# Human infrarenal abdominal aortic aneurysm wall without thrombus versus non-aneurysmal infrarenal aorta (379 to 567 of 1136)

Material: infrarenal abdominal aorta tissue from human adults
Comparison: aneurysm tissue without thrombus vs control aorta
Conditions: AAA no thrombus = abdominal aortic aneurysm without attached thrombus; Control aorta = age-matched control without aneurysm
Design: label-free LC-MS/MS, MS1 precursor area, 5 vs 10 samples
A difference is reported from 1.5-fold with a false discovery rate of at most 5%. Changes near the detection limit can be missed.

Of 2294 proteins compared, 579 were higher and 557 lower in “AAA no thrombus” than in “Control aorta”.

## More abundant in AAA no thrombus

| gene | description | fold | replicates agreeing | q |
| --- | --- | --- | --- | --- |
| MXRA5 | Matrix-remodeling-associated protein 5 | 3.9-fold | 4/5 | 0.03 |
| TNKS1BP1 | 182 kDa tankyrase-1-binding protein | 3.8-fold | 4/4 | 0.009 |
| IGLV3-19 | Immunoglobulin lambda variable 3-19 | 3.8-fold | 5/5 | 0.0005 |
| RETSAT | All-trans-retinol 13,14-reductase | 3.8-fold | 4/4 | 0.008 |
| DHX9 | ATP-dependent RNA helicase A | 3.8-fold | 5/5 | 2e-06 |
| MARCKS | Myristoylated alanine-rich C-kinase substrate | 3.8-fold | 5/5 | 0.0002 |
| LGALS9 | Galectin-9 | 3.8-fold | 4/4 | 0.04 |
| PRKDC | DNA-dependent protein kinase catalytic subunit | 3.8-fold | 5/5 | 7e-07 |
| FCN3 | Ficolin-3 | 3.8-fold | 5/5 | 0.005 |
| APOL1 | Apolipoprotein L1 | 3.8-fold | 5/5 | 0.002 |
| HLA-DRB1 | HLA class II histocompatibility antigen, DRB1 beta chain | 3.7-fold | 5/5 | 0.009 |
| HLA-DRA | HLA class II histocompatibility antigen, DR alpha chain | 3.7-fold | 5/5 | 0.0008 |
| SOD2 | Superoxide dismutase [Mn], mitochondrial | 3.7-fold | 5/5 | 2e-06 |
| PRCP | Lysosomal Pro-X carboxypeptidase | 3.7-fold | 5/5 | 2e-05 |
| PRDX2 | Peroxiredoxin-2 | 3.7-fold | 5/5 | 2e-05 |
| DMTN | Dematin | 3.7-fold | 5/5 | 0.0006 |
| CFHR3 | Complement factor H-related protein 3 | 3.7-fold | 5/5 | 0.03 |
| TUBB3 | Tubulin beta-3 chain | 3.7-fold | 4/5 | 0.05 |
| NEFL | Neurofilament light polypeptide | 3.7-fold | 5/5 | 0.002 |
| TGFBI | Transforming growth factor-beta-induced protein ig-h3 | 3.6-fold | 5/5 | 0.0001 |
| HPCAL1 | Hippocalcin-like protein 1 | 3.6-fold | 5/5 | 0.0008 |
| UNC13D | Protein unc-13 homolog D | 3.6-fold | 4/4 | 0.03 |
| DEK | Protein DEK | 3.6-fold | 5/5 | 8e-06 |
| PYCARD | Apoptosis-associated speck-like protein containing a CARD | 3.6-fold | 5/5 | 8e-05 |
| ARHGAP25 | Rho GTPase-activating protein 25 | 3.6-fold | 5/5 | 0.03 |
| ILF2 | Interleukin enhancer-binding factor 2 | 3.5-fold | 5/5 | 3e-06 |
| GSTM5 | Glutathione S-transferase Mu 5 | 3.5-fold | 4/4 | 0.03 |
| DYSF | Dysferlin | 3.5-fold | 5/5 | 0.009 |
| NID1 | Nidogen-1 | 3.5-fold | 5/5 | 0.0002 |
| GBA1 | Lysosomal acid glucosylceramidase | 3.5-fold | 5/5 | 0.003 |
| ITIH4 | 35 kDa inter-alpha-trypsin inhibitor heavy chain H4 | 3.5-fold | 5/5 | 0.0005 |
| SPCS1 | Signal peptidase complex subunit 1 | 3.4-fold | 5/5 | 0.0005 |
| FGA | Fibrinogen alpha chain | 3.4-fold | 5/5 | 0.004 |
| IGKV1D-33 | Immunoglobulin kappa variable 1D-33 | 3.4-fold | 5/5 | 0.01 |
| COTL1 | Coactosin-like protein | 3.4-fold | 5/5 | 9e-06 |
| RPL27A | Large ribosomal subunit protein uL15 | 3.4-fold | 5/5 | 3e-06 |
| JCHAIN | Immunoglobulin J chain | 3.4-fold | 5/5 | 0.001 |
| SF3B3 | Splicing factor 3B subunit 3 | 3.3-fold | 4/5 | 0.009 |
| SH3KBP1 | SH3 domain-containing kinase-binding protein 1 | 3.3-fold | 5/5 | 0.0003 |
| MGLL | Monoglyceride lipase | 3.3-fold | 4/4 | 0.005 |
| BLVRB | Flavin reductase (NADPH) | 3.3-fold | 5/5 | 4e-05 |
| CTSC | Dipeptidyl peptidase 1 | 3.3-fold | 5/5 | 0.004 |
| U2AF2 | Splicing factor U2AF 65 kDa subunit | 3.3-fold | 5/5 | 0.0008 |
| HCLS1 | Hematopoietic lineage cell-specific protein | 3.3-fold | 5/5 | 0.001 |
| UBAC1 | Ubiquitin-associated domain-containing protein 1 | 3.3-fold | 5/5 | 0.007 |
| STEAP4 | Metalloreductase STEAP4 | 3.3-fold | 5/5 | 0.0008 |
| ACADS | Short-chain specific acyl-CoA dehydrogenase, mitochondrial | 3.3-fold | 5/5 | 0.0008 |
| FGG | Fibrinogen gamma chain | 3.3-fold | 5/5 | 0.0002 |
| PCK2 | Phosphoenolpyruvate carboxykinase [GTP], mitochondrial | 3.2-fold | 5/5 | 5e-05 |
| PTGS1 | Prostaglandin G/H synthase 1 | 3.2-fold | 5/5 | 0.007 |
| HM13 | Signal peptide peptidase | 3.2-fold | 5/5 | 0.0004 |
| HMGB2 | High mobility group protein B2 | 3.2-fold | 5/5 | 4e-05 |
| POSTN | Periostin | 3.2-fold | 5/5 | 0.02 |
| EFTUD2 | 116 kDa U5 small nuclear ribonucleoprotein component | 3.2-fold | 5/5 | 6e-05 |
| THBS2 | Thrombospondin-2 | 3.2-fold | 5/5 | 0.02 |
| PRPF8 | Pre-mRNA-processing-splicing factor 8 | 3.2-fold | 4/5 | 0.009 |
| FMNL1 | Formin-like protein 1 | 3.2-fold | 5/5 | 0.02 |
| B4GALT1 | Beta-1,4-galactosyltransferase 1 | 3.2-fold | 5/5 | 0.004 |
| CISD2 | CDGSH iron-sulfur domain-containing protein 2 | 3.1-fold | 5/5 | 0.0002 |
| NHP2L1 | NHP2-like protein 1 | 3.1-fold | 5/5 | 0.0002 |
| H1-10 | Histone H1.10 | 3.1-fold | 5/5 | 5e-05 |
| IGHV4-34 | Immunoglobulin heavy variable 4-34 | 3.1-fold | 4/5 | 0.02 |
| DOK2 | Docking protein 2 | 3.1-fold | 5/5 | 0.008 |
| APEH | Acylamino-acid-releasing enzyme | 3-fold | 5/5 | 4e-06 |
| CTSS | Cathepsin S | 3-fold | 5/5 | 8e-05 |
| TANGO2 | Transport and Golgi organization protein 2 homolog | 3-fold | 5/5 | 0.0003 |
| NRP1 | Neuropilin-1 | 3-fold | 5/5 | 0.002 |
| PROS1 | Vitamin K-dependent protein S | 3-fold | 4/5 | 0.01 |
| PSMB10 | Proteasome subunit beta type-10 | 3-fold | 5/5 | 0.001 |
| FETUB | Fetuin-B | 3-fold | 5/5 | 0.01 |
| APOD | Apolipoprotein D | 3-fold | 5/5 | 0.001 |
| A1BG | Alpha-1B-glycoprotein | 3-fold | 5/5 | 0.003 |
| CPN1 | Carboxypeptidase N catalytic chain | 3-fold | 4/5 | 0.03 |
| CPT2 | Carnitine O-palmitoyltransferase 2, mitochondrial | 3-fold | 5/5 | 0.0004 |
| RPS6 | Small ribosomal subunit protein eS6 | 3-fold | 5/5 | 8e-05 |
| ARG1 | Arginase-1 | 3-fold | 5/5 | 0.002 |
| IGHV3-23 | Immunoglobulin heavy variable 3-23 | 3-fold | 5/5 | 0.002 |
| GPNMB | Transmembrane glycoprotein NMB | 3-fold | 5/5 | 0.0002 |
| EIF4A3 | Eukaryotic initiation factor 4A-III | 3-fold | 2/2 | 0.01 |
| AK2 | Adenylate kinase 2, mitochondrial | 3-fold | 5/5 | 2e-06 |
| HNRNPF | Heterogeneous nuclear ribonucleoprotein F | 3-fold | 5/5 | 0.0004 |
| TTR | Transthyretin | 3-fold | 4/5 | 0.006 |
| IGHV3-7 | Immunoglobulin heavy variable 3-7 | 2.9-fold | 5/5 | 0.01 |
| COL12A1 | Collagen alpha-1(XII) chain | 2.9-fold | 5/5 | 0.002 |
| AIF1 | Allograft inflammatory factor 1 | 2.9-fold | 5/5 | 3e-05 |
| SERPINA6 | Corticosteroid-binding globulin | 2.9-fold | 4/5 | 0.02 |
| PRPSAP2 | Phosphoribosyl pyrophosphate synthase-associated protein 2 | 2.9-fold | 4/4 | 0.001 |
| IGHG1 | Immunoglobulin heavy constant gamma 1 | 2.9-fold | 4/5 | 0.003 |
| TMOD3 | Tropomodulin-3 | 2.9-fold | 5/5 | 0.0007 |
| P4HA1 | Prolyl 4-hydroxylase subunit alpha-1 | 2.9-fold | 5/5 | 0.009 |
| IGFALS | Insulin-like growth factor-binding protein complex acid labile subunit | 2.9-fold | 5/5 | 0.0009 |
| GCLM | Glutamate--cysteine ligase regulatory subunit | 2.9-fold | 5/5 | 0.01 |
| IGKV3-20 | Immunoglobulin kappa variable 3-20 | 2.9-fold | 5/5 | 0.0004 |
| H1-0 | Histone H1.0 | 2.9-fold | 4/5 | 0.01 |
| KIF2A | Kinesin-like protein KIF2A | 2.8-fold | 5/5 | 0.0004 |

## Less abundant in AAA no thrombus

| gene name | protein name | fold | replicates agreeing | q |
| --- | --- | --- | --- | --- |
| K7N7A8 | Ubiquitin carboxyl-terminal hydrolase MINDY | 3.9-fold | 5/5 | 1e-06 |
| PPP1R12A | Protein phosphatase 1 regulatory subunit 12A | 3.9-fold | 5/5 | 8e-08 |
| ARPC1A | Actin-related protein 2/3 complex subunit 1A | 3.9-fold | 5/5 | 1e-06 |
| HYI | Putative hydroxypyruvate isomerase | 3.9-fold | 4/4 | 0.002 |
| CPT1A | Carnitine O-palmitoyltransferase 1, liver isoform | 3.9-fold | 3/3 | 0.0001 |
| CLIP1 | CAP-Gly domain-containing linker protein 1 | 3.9-fold | 4/4 | 0.0001 |
| ARFGAP3 | ADP-ribosylation factor GTPase-activating protein 3 | 3.9-fold | 4/4 | 0.0002 |
| GSTT1 | Glutathione S-transferase theta-1 | 3.8-fold | 5/5 | 0.02 |
| HAPLN3 | Hyaluronan and proteoglycan link protein 3 | 3.8-fold | 5/5 | 0.003 |
| OGN | Mimecan | 3.8-fold | 5/5 | 6e-05 |
| UBE2K | Ubiquitin-conjugating enzyme E2 K | 3.8-fold | 5/5 | 7e-06 |
| GPC4 | Glypican-4 | 3.8-fold | 5/5 | 9e-05 |
| TLN2 | Talin-2 | 3.8-fold | 5/5 | 0.007 |
| PHLDB1 | Pleckstrin homology-like domain family B member 1 | 3.8-fold | 3/3 | 0.0006 |
| ITGA7 | Integrin alpha-7 | 3.7-fold | 5/5 | 4e-06 |
| APOOL | MICOS complex subunit MIC27 | 3.7-fold | 4/4 | 0.0004 |
| GNG12 | Guanine nucleotide-binding protein G(I)/G(S)/G(O) subunit gamma-12 | 3.7-fold | 5/5 | 6e-07 |
| SNX4 | Sorting nexin-4 | 3.7-fold | 4/4 | 9e-05 |
| COPS3 | COP9 signalosome complex subunit 3 | 3.6-fold | 2/2 | 0.02 |
| MYLK | Myosin light chain kinase, smooth muscle | 3.6-fold | 5/5 | 3e-05 |
| SCRN1 | Secernin-1 | 3.6-fold | 5/5 | 3e-07 |
| MMP2 | 72 kDa type IV collagenase | 3.6-fold | 5/5 | 0.002 |
| GNAO1 | Guanine nucleotide-binding protein G(o) subunit alpha | 3.6-fold | 5/5 | 0.005 |
| PFKM | ATP-dependent 6-phosphofructokinase, muscle type | 3.5-fold | 5/5 | 7e-05 |
| MXRA7 | Matrix-remodeling-associated protein 7 | 3.5-fold | 5/5 | 4e-06 |
| GSTM2 | Glutathione S-transferase Mu 2 | 3.5-fold | 5/5 | 3e-05 |
| GBE1 | 1,4-alpha-glucan-branching enzyme | 3.5-fold | 5/5 | 7e-06 |
| PPM1B | Protein phosphatase 1B | 3.5-fold | 4/4 | 0.001 |
| COL8A1 | Collagen alpha-1(VIII) chain | 3.5-fold | 4/4 | 0.03 |
| HEBP2 | Heme-binding protein 2 | 3.5-fold | 5/5 | 7e-07 |
| HIKESHI | Protein Hikeshi | 3.4-fold | 4/4 | 0.0001 |
| UBXN6 | UBX domain-containing protein 6 | 3.4-fold | 4/4 | 1e-05 |
| CTPS1 | CTP synthase 1 | 3.4-fold | 4/5 | 0.001 |
| EHD2 | EH domain-containing protein 2 | 3.4-fold | 5/5 | 9e-07 |
| SPAG9 | C-Jun-amino-terminal kinase-interacting protein 4 | 3.4-fold | 5/5 | 5e-05 |
| ZMPSTE24 | CAAX prenyl protease 1 homolog | 3.4-fold | 5/5 | 0.0004 |
| ALDH1B1 | Aldehyde dehydrogenase X, mitochondrial | 3.4-fold | 5/5 | 0.0003 |
| PCBD1 | Pterin-4-alpha-carbinolamine dehydratase | 3.4-fold | 5/5 | 7e-06 |
| DTNA | Dystrobrevin | 3.4-fold | 4/4 | 0.0009 |
| VAT1L | Synaptic vesicle membrane protein VAT-1 homolog-like | 3.3-fold | 4/5 | 0.006 |
| TNS3 | Tensin-3 | 3.3-fold | 5/5 | 0.001 |
| DAG1 | Dystroglycan 1 | 3.3-fold | 5/5 | 4e-06 |
| RAB22A | Ras-related protein Rab-22A | 3.3-fold | 5/5 | 4e-05 |
| DMD | Dystrophin | 3.3-fold | 5/5 | 8e-07 |
| ITGA11 | Integrin alpha-11 | 3.3-fold | 4/4 | 0.008 |
| TJP2 | Tight junction protein 2 | 3.3-fold | 5/5 | 7e-06 |
| CPQ | Carboxypeptidase Q | 3.3-fold | 5/5 | 2e-06 |
| HSPA2 | Heat shock-related 70 kDa protein 2 | 3.3-fold | 5/5 | 8e-05 |
| GDI1 | Rab GDP dissociation inhibitor alpha | 3.3-fold | 5/5 | 5e-07 |
| PDLIM5 | PDZ and LIM domain protein 5 | 3.3-fold | 5/5 | 3e-06 |
| PEBP1 | Phosphatidylethanolamine-binding protein 1 | 3.3-fold | 5/5 | 2e-08 |
| CHMP4B | Charged multivesicular body protein 4b | 3.2-fold | 5/5 | 1e-05 |
| MAGED2 | Melanoma-associated antigen D2 | 3.2-fold | 2/2 | 0.001 |
| PEA15 | Astrocytic phosphoprotein PEA-15 | 3.2-fold | 5/5 | 7e-05 |
| GSTP1 | Glutathione S-transferase P | 3.2-fold | 5/5 | 4e-07 |
| HSPG2 | Basement membrane-specific heparan sulfate proteoglycan core protein | 3.2-fold | 5/5 | 0.0002 |
| GPC1 | Glypican-1 | 3.2-fold | 5/5 | 5e-05 |
| GNAQ | Guanine nucleotide-binding protein G(q) subunit alpha | 3.2-fold | 5/5 | 4e-05 |
| RAB34 | Ras-related protein Rab-34, isoform NARR | 3.2-fold | 5/5 | 1e-05 |
| LZIC | Protein LZIC | 3.2-fold | 5/5 | 9e-07 |
| CAVIN3 | Caveolae-associated protein 3 | 3.1-fold | 5/5 | 4e-07 |
| IGFBP7 | Insulin-like growth factor-binding protein 7 | 3.1-fold | 4/5 | 0.003 |
| PTPN11 | Tyrosine-protein phosphatase non-receptor type 11 | 3.1-fold | 5/5 | 0.0002 |
| RAP1A | Ras-related protein Rap-1A | 3.1-fold | 5/5 | 0.001 |
| ITGB1 | Integrin beta-1 | 3.1-fold | 5/5 | 5e-06 |
| PTGIS | Prostacyclin synthase | 3-fold | 5/5 | 0.0002 |
| ESYT2 | Extended synaptotagmin-2 | 3-fold | 5/5 | 4e-07 |
| ACTA2 | Actin, aortic smooth muscle | 3-fold | 5/5 | 2e-06 |
| HSPA5 | Endoplasmic reticulum chaperone BiP | 3-fold | 5/5 | 0.0002 |
| SCAMP1 | Secretory carrier-associated membrane protein 1 | 3-fold | 4/4 | 0.0004 |
| YWHAQ | 14-3-3 protein theta | 3-fold | 5/5 | 2e-07 |
| UBE2H | Ubiquitin-conjugating enzyme E2 H | 3-fold | 5/5 | 8e-05 |
| PURA | Transcriptional activator protein Pur-alpha | 3-fold | 5/5 | 5e-07 |
| SCRN2 | Secernin-2 | 3-fold | 5/5 | 9e-05 |
| SBDS | Ribosome maturation protein SBDS | 3-fold | 5/5 | 5e-07 |
| CD34 | Hematopoietic progenitor cell antigen CD34 | 3-fold | 5/5 | 0.0005 |
| CDS2 | Phosphatidate cytidylyltransferase 2 | 3-fold | 5/5 | 1e-05 |
| BCAM | Basal cell adhesion molecule | 3-fold | 5/5 | 5e-05 |
| TIPRL | TIP41-like protein | 2.9-fold | 4/5 | 0.006 |
| MAP4 | Microtubule-associated protein 4 | 2.9-fold | 5/5 | 2e-08 |
| GPD1L | Glycerol-3-phosphate dehydrogenase 1-like protein | 2.9-fold | 5/5 | 2e-05 |
| CBR1 | Carbonyl reductase [NADPH] 1 | 2.9-fold | 5/5 | 3e-07 |
| S100A4 | Protein S100-A4 | 2.9-fold | 5/5 | 6e-06 |
| CPXM2 | Inactive carboxypeptidase-like protein X2 | 2.9-fold | 5/5 | 0.001 |
| SMS | Spermine synthase | 2.9-fold | 5/5 | 0.0002 |
| GALNT2 | Polypeptide N-acetylgalactosaminyltransferase 2 | 2.9-fold | 5/5 | 3e-05 |
| MAPRE2 | Microtubule-associated protein RP/EB family member 2 | 2.9-fold | 5/5 | 0.004 |
| ESD | S-formylglutathione hydrolase | 2.9-fold | 5/5 | 4e-05 |
| BPNT1 | 3'(2'),5'-bisphosphate nucleotidase 1 | 2.9-fold | 5/5 | 3e-06 |
| PBXIP1 | Pre-B-cell leukemia transcription factor-interacting protein 1 | 2.9-fold | 5/5 | 0.0002 |
| MSRB3 | Methionine-R-sulfoxide reductase B3 | 2.9-fold | 5/5 | 1e-05 |
| MGST3 | Microsomal glutathione S-transferase 3 | 2.9-fold | 4/4 | 0.0006 |
| ALDOC | Fructose-bisphosphate aldolase C | 2.9-fold | 5/5 | 1e-05 |
| AK1 | Adenylate kinase isoenzyme 1 | 2.8-fold | 5/5 | 5e-05 |